**Leishmania donovani 60S ribosomal protein L34, putative (LDBPK_363930)**

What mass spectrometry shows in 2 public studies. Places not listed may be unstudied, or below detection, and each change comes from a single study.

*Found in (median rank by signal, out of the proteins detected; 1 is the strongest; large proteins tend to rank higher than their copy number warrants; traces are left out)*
cultured cells	rank 60 of 5800 (2 studies, 49 to 70)
axenic amastigotes	rank 840 of 2500 (1 study)

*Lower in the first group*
24 h putrescine starvation vs putrescine-supplemented 0 h, in Leishmania donovani ornithine decarboxylase deletion (del-odc) promastigotes: 1.5× (n=3)
48 h putrescine starvation vs putrescine-supplemented 0 h, in Leishmania donovani ornithine decarboxylase deletion (del-odc) promastigotes: 2.5× (n=3)